Title: LILRB2 (Leukocyte immunoglobulin-like receptor subfamily B member 2), Homo sapiens

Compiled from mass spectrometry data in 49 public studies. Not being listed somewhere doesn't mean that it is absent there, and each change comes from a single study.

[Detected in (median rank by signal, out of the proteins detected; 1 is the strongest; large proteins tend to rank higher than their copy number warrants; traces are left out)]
  blood neutrophils — no. 600 of 3800 (9 studies, middle half 460 to 850)
  neutrophils — no. 630 of 2900 (5 studies, 400 to 770)
  circulating osteoprogenitor cells — no. 870 of 2900 (1 study)
  monocyte-derived macrophages — no. 1300 of 5700 (5 studies, 1100 to 3400)
  intermediate monocytes — no. 1200 of 4100 (1 study)
  monocytes (Homo sapiens with Zika virus) — no. 1200 of 2800 (1 study)
  monocytes — no. 1200 of 2900 (4 studies, 850 to 2000)
  sputum — no. 1200 of 2600 (1 study)
  spleen — no. 1300 of 3200 (1 study)
  macrophages — no. 1700 of 3600 (2 studies, 1600 to 1800)
  low-density neutrophils — no. 1700 of 3200 (1 study)
  AML cells — no. 2400 of 6000 (1 study)
  iPSC-derived macrophages — no. 2700 of 7200 (2 studies, 2400 to 3000)
  peripheral blood AML blasts — no. 2600 of 5500 (1 study)
  blood — no. 2000 of 3400 (1 study)
  vertebra bone marrow — no. 2800 of 5400 (1 study)
  AML blasts — no. 2700 of 5000 (1 study)
  peripheral blood mononuclear cells — no. 3100 of 6300 (2 studies, 2800 to 3400)
  bronchoalveolar lavage fluid — no. 2900 of 4600 (1 study)
  colon — no. 2900 of 4800 (1 study)
  synovial membrane — no. 3700 of 7000 (1 study)
  THP-1 macrophages — no. 3200 of 4800 (1 study)
  pelvis bone marrow — no. 3600 of 5500 (1 study)
  lung — no. 4600 of 8800 (1 study)
  peripheral blood leukemia cells — no. 3700 of 5500 (1 study)
  head and neck squamous cell carcinoma tumor — no. 6100 of 9200 (1 study)

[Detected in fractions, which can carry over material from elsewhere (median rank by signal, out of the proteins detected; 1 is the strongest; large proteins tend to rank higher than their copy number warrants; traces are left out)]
  monocytes, cell surface — no. 33 of 500 (1 study)
  CD14+ monocytes, cell surface — no. 36 of 500 (1 study)

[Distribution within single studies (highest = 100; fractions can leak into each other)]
  Kupffer cells 100

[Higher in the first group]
  large extracellular vesicles isolated from blood plasma of healthy adults | 7 days storage vs immediate processing, citrate tube | quantified only in Citrate 7 d (n=3)
  cell surface-enriched proteins from primary human CD14+ monocytes cultured overnight | IFNα2a vs untreated | 1.4× (n=5)
  macrophages differentiated from human induced pluripotent stem cells | IFNγ plus LPS (48 h) vs untreated | quantified only in M1 IFNγ+LPS (n=3)
  macrophages differentiated from human induced pluripotent stem cells | IFNγ plus LPS vs IL-4 (48 h) | quantified only in M1 IFNγ+LPS (n=3)
  human iPSC-derived macrophages (KOLF2 line) differentiated in culture | LPS (24 h) vs unstimulated | 2× (n=3)
  human iPSC-derived microglia-like cells | 1000 nM PTN vs untreated | 1.9× (n=4)
  primary human monocyte-derived macrophages differentiated in vitro from blood CD14+ monocytes | M2c (M-CSF, then IL-10) vs M1 (GM-CSF, then LPS and IFN-γ) | 2.7× (n=4)

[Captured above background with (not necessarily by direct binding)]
  anti-galectin-9 immunoprecipitates from human monocyte-derived dendritic cells vs anti-IgG isotype control immunoprecipitates from human monocyte-derived dendritic cells | galectin-9 IP vs isotype IgG IP | quantified only in Gal9 IP (n=3)

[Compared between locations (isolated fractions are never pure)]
  Homo sapiens | low-density vs normal-density neutrophils, both from G-CSF-treated donors | 2.4× lower (n=6)
  Homo sapiens | skull vs pelvis | 5.6× higher (n=15)